CELE_Y47A7.2 – Venom polypeptide, Caenorhabditis elegans

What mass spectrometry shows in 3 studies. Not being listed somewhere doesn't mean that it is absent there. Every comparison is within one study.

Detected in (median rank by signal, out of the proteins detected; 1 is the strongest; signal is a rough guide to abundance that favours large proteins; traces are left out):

- whole animal | #4000 of 6000 (1 study)

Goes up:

- soluble fraction of lysate from non-synchronized hsp-17 deletion Caenorhabditis elegans heated at 37 °C; added Sip1 vs no added chaperone: 1.8-fold (n=4)

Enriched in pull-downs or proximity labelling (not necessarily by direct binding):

- TurboID proximity-labelling pull-downs from adult Caenorhabditis elegans; TurboID::PRG-1 pull-down vs TurboID::PIE-1 3'UTR control: 2.3-fold (n=3)